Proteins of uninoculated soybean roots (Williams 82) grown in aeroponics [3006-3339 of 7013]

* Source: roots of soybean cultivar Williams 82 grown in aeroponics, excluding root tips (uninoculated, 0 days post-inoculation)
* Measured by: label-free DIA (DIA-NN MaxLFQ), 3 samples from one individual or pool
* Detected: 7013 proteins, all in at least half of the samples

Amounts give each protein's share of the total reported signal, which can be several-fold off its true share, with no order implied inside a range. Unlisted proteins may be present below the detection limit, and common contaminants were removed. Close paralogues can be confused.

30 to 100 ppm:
gene_or_accession,protein_name
2ODDC23,Homoarginine-6-hydroxylase 2-ODD-C23
A0A0R0F7L8,CMP/dCMP-type deaminase domain-containing protein
A0A0R0F8V6,Sialidase domain-containing protein
A0A0R0FG84,TPX2 C-terminal domain-containing protein
A0A0R0FSJ3,3'-5' exonuclease domain-containing protein
A0A0R0FY60,RRM domain-containing protein
A0A0R0GCT9,Carboxypeptidase
A0A0R0H2V7,Enoyl reductase (ER) domain-containing protein
A0A0R0HVN7,Uncharacterized protein
A0A0R0HW29,Malate dehydrogenase
A0A0R0I4D6,Transmembrane protein
A0A0R0I842,SLH domain-containing protein
A0A0R0IGI3,FRIGIDA-like protein
A0A0R0IHC2,Prostaglandin E synthase 2
A0A0R0IKV3,"Protein FATTY ACID EXPORT 3, chloroplastic"
A0A0R0J9H2,UTP--glucose-1-phosphate uridylyltransferase
A0A0R0K0Z2,Steroid 5-alpha reductase C-terminal domain-containing protein
A0A0R0LCB4,PH domain-containing protein
A0A0R4J2J8,Methyltransferase
A0A0R4J2N7,Peptidyl-prolyl cis-trans isomerase
A0A0R4J2Q8,Serine hydroxymethyltransferase
A0A0R4J478,Uncharacterized protein
A0A0R4J5K1,RRM domain-containing protein
A0A368UHK1,RRM domain-containing protein
ALDH3H2,Aldehyde dehydrogenase
AT-1SNBP,HMG I/Y like protein
C6SWC1,Double-stranded DNA-binding protein
C6TA29,Mitochondrial carnitine/acylcarnitine carrier-like protein
C6TIZ1,AT-hook motif nuclear-localized protein
C6TJ15,ER membrane protein complex subunit 10
CYP93E1,Beta-amyrin 24-hydroxylase
DHAR1,glutathione dehydrogenase (ascorbate)
DHAR3,glutathione dehydrogenase (ascorbate)
E5RPJ6,Pyruvate dehydrogenase E1 component subunit beta
GLYMA_01G222100,Plectin/eS10 N-terminal domain-containing protein
GLYMA_02G059800,V-type proton ATPase subunit H
GLYMA_02G173900,C3H1-type domain-containing protein
GLYMA_02G203700,Eukaryotic translation initiation factor 5A
GLYMA_02G244400,Protein kinase domain-containing protein
GLYMA_02G257200,Phosphoinositide phospholipase C
GLYMA_02G260600,TNase-like domain-containing protein
GLYMA_02G294500,Pyruvate dehydrogenase E1 component subunit beta
GLYMA_03G068700,Metal-dependent protein hydrolase
GLYMA_03G137900,galactinol--sucrose galactosyltransferase
GLYMA_03G198200,Peptidyl-prolyl cis-trans isomerase
GLYMA_04G026000,DUF4005 domain-containing protein
GLYMA_04G040300,N-hydroxycinnamoyl/benzoyltransferase 3
GLYMA_04G107900,UspA domain-containing protein
GLYMA_06G019900,MaoC-like domain-containing protein
GLYMA_06G182600,Peroxisomal membrane protein PEX14
GLYMA_06G275700,Aspartate aminotransferase
GLYMA_06G292800,DUF1421 domain-containing protein
GLYMA_07G003500,RRM domain-containing protein
GLYMA_07G034800,Lipoxygenase
GLYMA_07G066800,Mitogen-activated protein kinase
GLYMA_07G244600,Gamma-glutamylcyclotransferase AIG2-like domain-containing protein
GLYMA_08G034700,Protein phosphatase 1 regulatory subunit pprA
GLYMA_08G051200,Eukaryotic peptide chain release factor GTP-binding subunit
GLYMA_08G085900,Histone-binding protein RBBP4 N-terminal domain-containing protein
GLYMA_08G097700,K Homology domain-containing protein
GLYMA_08G106000,Amidase domain-containing protein
GLYMA_08G150400,Beta-glucosidase
GLYMA_08G338200,Glycosyltransferase
GLYMA_08G343900,Uncharacterized protein
GLYMA_09G126300,Pyruvate kinase
GLYMA_09G214500,ACB domain-containing protein
GLYMA_09G231200,BAG domain-containing protein
GLYMA_10G013400,Vacuolar protein sorting-associated protein 51 homolog
GLYMA_10G069600,Ras-related protein RABA1f
GLYMA_10G217700,Poly A polymerase head domain-containing protein
GLYMA_10G250200,Alpha/beta hydrolase fold-3 domain-containing protein
GLYMA_10G253700,Gnk2-homologous domain-containing protein
GLYMA_10G261200,Plant basic secretory protein (BSP) family protein
GLYMA_11G096700,Expansin-like A2
GLYMA_11G107700,Uncharacterized protein
GLYMA_11G224600,Cucumisin
GLYMA_12G010000,Ubiquitin-like modifier-activating enzyme ATG7
GLYMA_12G018800,Serine/threonine-protein phosphatase 4 regulatory subunit 2
GLYMA_12G086800,acid phosphatase
GLYMA_13G101400,Serine aminopeptidase S33 domain-containing protein
GLYMA_13G123500,Cupin type-1 domain-containing protein
GLYMA_14G042000,Enoyl reductase (ER) domain-containing protein
GLYMA_14G103800,ER membrane protein complex subunit 4
GLYMA_14G177600,Phytocyanin domain-containing protein
GLYMA_14G215100,H15 domain-containing protein
GLYMA_15G134400,CRAL-TRIO domain-containing protein
GLYMA_16G039300,beta-glucosidase
GLYMA_16G050000,Phosphate transporter
GLYMA_16G175400,Glycosyltransferase
GLYMA_17G030000,Bet v I/Major latex protein domain-containing protein
GLYMA_17G148000,Glutamate dehydrogenase
GLYMA_17G155400,AT-hook motif nuclear-localized protein
GLYMA_17G166200,Protein kinase domain-containing protein
GLYMA_18G002000,RRM domain-containing protein
GLYMA_18G034300,Delta-1-pyrroline-5-carboxylate synthase
GLYMA_18G154900,Cytochrome b5 heme-binding domain-containing protein
GLYMA_18G226500,AAA+ ATPase domain-containing protein
GLYMA_19G114900,Uncharacterized protein
GLYMA_19G124100,"Histone-lysine N-methyltransferase, H3 lysine-9 specific SUVH1"
GLYMA_19G187400,Glycosyltransferase
GLYMA_19G231900,AB hydrolase-1 domain-containing protein
GSTa,Glutathione S-transferase
GSTU38,glutathione transferase
GSTU59,glutathione transferase
GY4,Glycinin G4
HDA2,Histone deacetylase
HSP90A2,Histidine kinase/HSP90-like ATPase domain-containing protein
I1J8H3,Peptidase A1 domain-containing protein
I1J937,Uncharacterized protein
I1JDU7,Uncharacterized protein
I1JGV0,non-specific serine/threonine protein kinase
I1JK06,Reticulon-like protein
I1JMU8,MATH domain-containing protein
I1JY81,OBG-type G domain-containing protein
I1JZ92,Uncharacterized protein
I1K361,UDP-N-acetylglucosamine diphosphorylase
I1K6H5,Uncharacterized protein
I1K7C0,HMG box domain-containing protein
I1KA77,YbaK/aminoacyl-tRNA synthetase-associated domain-containing protein
I1KJZ4,Oxysterol-binding protein
I1KPE4,Pectate lyase superfamily protein domain-containing protein
I1KWX4,AB hydrolase-1 domain-containing protein
I1KZQ2,RRM domain-containing protein
I1KZS5,Uncharacterized protein
I1L1H6,Translation machinery-associated protein 22
I1L1N3,Uncharacterized protein
I1L6C2,Protein kinase domain-containing protein
I1LBV8,C3H1-type domain-containing protein
I1LST6,Translocon Sec61/SecY plug domain-containing protein
I1LU69,t-SNARE coiled-coil homology domain-containing protein
I1LXL0,Endoplasmic reticulum vesicle transporter C-terminal domain-containing protein
I1M0Z8,starch synthase
I1M1F0,DUF642 domain-containing protein
I1MD33,LsmAD domain-containing protein
I1MJD2,Cysteine synthase
I1MLC9,Serine aminopeptidase S33 domain-containing protein
I1MZ89,Folylpolyglutamate synthase
I1NBY4,PDZ domain-containing protein
LOC100137078,Uncharacterized protein
LOC100305436,non-specific serine/threonine protein kinase
LOC100305759,Prefoldin subunit 3
LOC100306164,L-arabinokinase
LOC100306294,Uncharacterized protein
LOC100499873,SGNH hydrolase-type esterase domain-containing protein
LOC100500179,Small ribosomal subunit protein uS10 domain-containing protein
LOC100500648,Miraculin
LOC100500678,Nascent polypeptide-associated complex subunit beta
LOC100526908,"7,8-dihydroneopterin aldolase"
LOC100527155,Gnk2-homologous domain-containing protein
LOC100527292,Peroxisomal membrane protein PMP22
LOC100527520,Uncharacterized protein
LOC100527631,Thioesterase domain-containing protein
LOC100776634,oligopeptidase A
LOC100776780,Glycylpeptide N-tetradecanoyltransferase
LOC100777096,non-specific serine/threonine protein kinase
LOC100777219,PDZ domain-containing protein
LOC100777244,Short-chain dehydrogenase reductase 3b-like
LOC100777293,Uncharacterized protein
LOC100777379,40S ribosomal protein S15
LOC100777570,RRM domain-containing protein
LOC100777656,Protein ROOT HAIR DEFECTIVE 3 homolog
LOC100777660,Nuclear pore protein
LOC100777680,Spermidine hydroxycinnamoyl transferase
LOC100779132,hydroxymethylbilane synthase
LOC100779452,cAMP-regulated phosphoprotein 19-related protein
LOC100779950,SUF system FeS cluster assembly SufBD N-terminal domain-containing protein
LOC100780156,Ig-like domain-containing protein
LOC100780332,PB1 domain-containing protein
LOC100780407,FAS1 domain-containing protein
LOC100781026,Suppressor of forked domain-containing protein
LOC100781066,Uncharacterized protein
LOC100781137,NADP-dependent oxidoreductase domain-containing protein
LOC100781333,THO complex subunit 1
LOC100781444,Uncharacterized protein
LOC100781451,Carboxypeptidase
LOC100781761,MPN domain-containing protein
LOC100781923,11-oxo-beta-amyrin 30-oxidase
LOC100781998,DUF7894 domain-containing protein
LOC100782093,FAD-binding PCMH-type domain-containing protein
LOC100782594,Translocase of chloroplast
LOC100782619,TRAPP II complex TRAPPC10 C-terminal domain-containing protein
LOC100782631,FAD-binding PCMH-type domain-containing protein
LOC100782659,Glycoside hydrolase 123 catalytic domain-containing protein
LOC100782692,Ribonuclease
LOC100782799,"alpha,alpha-trehalose-phosphate synthase (UDP-forming)"
LOC100783409,U2A'/phosphoprotein 32 family A C-terminal domain-containing protein
LOC100783637,Uncharacterized protein
LOC100783686,Tyrosine-protein kinase ephrin type A/B receptor-like domain-containing protein
LOC100783980,ABC transporter domain-containing protein
LOC100784075,Uncharacterized protein
LOC100784647,Pentacotripeptide-repeat region of PRORP domain-containing protein
LOC100785627,Methyltransferase type 11 domain-containing protein
LOC100785706,UspA domain-containing protein
LOC100786164,PH domain-containing protein
LOC100786617,Clathrin heavy chain
LOC100787135,fructose-bisphosphatase
LOC100787141,t-SNARE coiled-coil homology domain-containing protein
LOC100787167,Glutamate decarboxylase
LOC100787208,HP domain-containing protein
LOC100787511,GH18 domain-containing protein
LOC100787734,non-reducing end alpha-L-arabinofuranosidase
LOC100787885,EF-hand domain-containing protein
LOC100787896,HP domain-containing protein
LOC100787992,MPN domain-containing protein
LOC100788184,Acyl-CoA dehydrogenase IBR3
LOC100788318,Monocopper oxidase-like protein SKU5
LOC100788576,Uncharacterized protein
LOC100788762,Protein kinase domain-containing protein
LOC100788955,2-isopropylmalate synthase
LOC100788991,NAD-dependent epimerase/dehydratase domain-containing protein
LOC100789061,MACPF domain-containing protein
LOC100789179,AT-hook motif nuclear-localized protein
LOC100789210,"carotenoid 9,10-dioxygenase"
LOC100789351,RRM domain-containing protein
LOC100789500,Plant intracellular Ras-group-related LRR protein 4
LOC100789778,Thioredoxin domain-containing protein
LOC100789811,Lysine--tRNA ligase
LOC100789981,CYTH domain-containing protein
LOC100789988,SEC7 domain-containing protein
LOC100790095,ER membrane protein complex subunit 1
LOC100790605,asparagine--tRNA ligase
LOC100791298,glutamate--tRNA ligase
LOC100791316,RING-type E3 ubiquitin transferase
LOC100791331,Rhodanese domain-containing protein
LOC100791472,Signal recognition particle subunit SRP72
LOC100791669,SNARE-interacting protein KEULE
LOC100791679,Tocopherol cyclase
LOC100792044,Peptidase M20 dimerisation domain-containing protein
LOC100792329,"Adenylosuccinate synthetase, chloroplastic"
LOC100792637,RRM domain-containing protein
LOC100793110,Dipeptide epimerase
LOC100793327,Peroxidase
LOC100793371,Sucrose synthase
LOC100793489,SMP-30/Gluconolactonase/LRE-like region domain-containing protein
LOC100793599,UTP-monosaccharide-1-phosphate uridylyltransferase
LOC100793982,60S ribosomal protein L27
LOC100794040,Peptidase S9 prolyl oligopeptidase catalytic domain-containing protein
LOC100794043,Phosphatidate cytidylyltransferase
LOC100794776,Uncharacterized protein
LOC100795105,Importin N-terminal domain-containing protein
LOC100795617,Transmembrane protein 214-A
LOC100795772,Importin N-terminal domain-containing protein
LOC100795950,Subtilisin-like protease SBT4.14
LOC100796192,Dolichyl-diphosphooligosaccharide--protein glycosyltransferase subunit 1
LOC100796511,ER membrane protein complex subunit 10
LOC100796561,Glycine cleavage system H protein
LOC100796587,SUN domain-containing protein
LOC100797229,H15 domain-containing protein
LOC100797476,K Homology domain-containing protein
LOC100797523,Uncharacterized protein
LOC100798935,DAGKc domain-containing protein
LOC100799903,AB hydrolase-1 domain-containing protein
LOC100800173,K Homology domain-containing protein
LOC100800181,glycerophosphodiester phosphodiesterase
LOC100800731,Pentacotripeptide-repeat region of PRORP domain-containing protein
LOC100800844,Malic enzyme
LOC100800901,IST1-like protein
LOC100801044,eIF-2B GDP-GTP exchange factor subunit beta
LOC100801556,POTRA domain-containing protein
LOC100801616,Pentacotripeptide-repeat region of PRORP domain-containing protein
LOC100802004,Calponin-homology (CH) domain-containing protein
LOC100802485,FAD-dependent oxidoreductase domain-containing protein 1
LOC100802665,"Histidinol dehydrogenase, chloroplastic"
LOC100803503,Peroxidase
LOC100804273,PRA1 family protein
LOC100804480,Uncharacterized protein
LOC100804711,Vacuolar protein sorting-associated protein 41 homolog
LOC100804713,Scaffold protein Nfu/NifU N-terminal domain-containing protein
LOC100804986,Band 7 domain-containing protein
LOC100805370,PX domain-containing protein
LOC100805404,Phospholipase A-2-activating protein
LOC100805536,SMP-30/Gluconolactonase/LRE-like region domain-containing protein
LOC100806017,Importin N-terminal domain-containing protein
LOC100806180,Serpin domain-containing protein
LOC100807022,Cation-transporting ATPase
LOC100807110,Proteasome subunit alpha type
LOC100807291,AB hydrolase-1 domain-containing protein
LOC100807617,Enoyl reductase (ER) domain-containing protein
LOC100807697,Serine/threonine protein phosphatase 2A regulatory subunit
LOC100807969,Beta'-coat protein
LOC100808523,Glutathione peroxidase
LOC100809003,Sulfotransferase
LOC100809343,Large ribosomal subunit protein uL6 N-terminal domain-containing protein
LOC100809452,Glucose-6-phosphate isomerase
LOC100809739,Uncharacterized protein
LOC100809860,Aminotransferase-like plant mobile domain-containing protein
LOC100810038,N-acetyltransferase domain-containing protein
LOC100810258,allantoinase
LOC100811169,Macro domain-containing protein
LOC100811463,"alpha,alpha-trehalose-phosphate synthase (UDP-forming)"
LOC100812151,Cation-transporting P-type ATPase N-terminal domain-containing protein
LOC100812251,Pectinesterase inhibitor domain-containing protein
LOC100813145,Fe2OG dioxygenase domain-containing protein
LOC100813222,ubiquitinyl hydrolase 1
LOC100814875,Eukaryotic translation initiation factor 5B
LOC100814891,Clp R domain-containing protein
LOC100815146,Glycosyltransferase
LOC100815606,PSP proline-rich domain-containing protein
LOC100815669,C2 domain-containing protein
LOC100816107,Small nuclear ribonucleoprotein E
LOC100816537,Potassium channel tetramerisation-type BTB domain-containing protein
LOC100816580,Peroxidase
LOC100817021,Spermidine sinapoyl-CoA acyltransferase
LOC100817228,ATP citrate synthase
LOC100817448,K Homology domain-containing protein
LOC100817622,Peroxidase
LOC100817651,Proliferating cell nuclear antigen
LOC100817661,Protein VACUOLELESS1
LOC100818010,Uncharacterized protein
LOC100818172,BAT2 N-terminal domain-containing protein
LOC100818258,Subtilisin-like protease
LOC100818443,phosphomevalonate kinase
LOC100818815,Mitochondrial glycoprotein
LOC100818844,Mitochondrial import inner membrane translocase subunit
LOC100818850,Uncharacterized protein
LOC100819189,"alpha-1,2-Mannosidase"
LOC100819257,Isoflavone 7-O-methyltransferase
LOC100819383,Uncharacterized protein
LOC100819759,Glycine-rich protein
LOC100819842,Protein RCC2 homolog
LOC100819978,Pectin acetylesterase
LOC100820337,CobW C-terminal domain-containing protein
LOC100820630,Enoyl reductase (ER) domain-containing protein
LOC102669038,Methyltransferase
LOC547737,Cyclin-dependent kinases regulatory subunit
LOC732566,Homoserine dehydrogenase
LOC732658,Endoglucanase
MCCA,"Methylcrotonoyl-CoA carboxylase subunit alpha, mitochondrial"
P93164,Gamma-glutamyl hydrolase
PDIL-3b,Protein disulfide isomerase L-3b
PDIS-2,protein disulfide-isomerase
SPK-3,non-specific serine/threonine protein kinase
TUFB1,"Elongation factor Tu, chloroplastic"
WBb98N11.7,WBb98N11.7 protein